Macaca fascicularis SPARCL1 (SPARC-like protein 1) [G7P5V6]

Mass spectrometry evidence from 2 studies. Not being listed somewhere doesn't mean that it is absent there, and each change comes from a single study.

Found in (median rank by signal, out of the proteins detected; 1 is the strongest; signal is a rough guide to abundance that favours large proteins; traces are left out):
• cerebral cortex; rank 860 of 5300 (1 study)
• spinal cord; rank 1500 of 5200 (1 study)

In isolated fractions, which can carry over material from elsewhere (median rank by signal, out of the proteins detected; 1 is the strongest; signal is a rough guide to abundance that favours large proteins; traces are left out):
• cerebral cortex, synaptosomes; rank 930 of 7900 (1 study)